I79_014760, ATP-dependent Clp protease ATP-binding subunit clpX-like, mitochondrial, Cricetulus griseus

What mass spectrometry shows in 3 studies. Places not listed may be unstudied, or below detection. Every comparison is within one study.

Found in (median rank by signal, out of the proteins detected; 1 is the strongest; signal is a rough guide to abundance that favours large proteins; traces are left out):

  CHO-K1GS cells	#870 of 4700 (1 study)
  CHO-K1 cells	#1700 of 5000 (2 studies, 950 to 2400)

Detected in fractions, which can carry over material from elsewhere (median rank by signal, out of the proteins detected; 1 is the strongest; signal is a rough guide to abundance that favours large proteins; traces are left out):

  CHO cells, subcellular fractions pooled	#1300 of 4600 (1 study)

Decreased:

  non-antibody-producing CHO-K1GS cells grown in shake-flask culture | stationary phase (168 h) vs exponential growth phase (96 h) | 2x (n=4)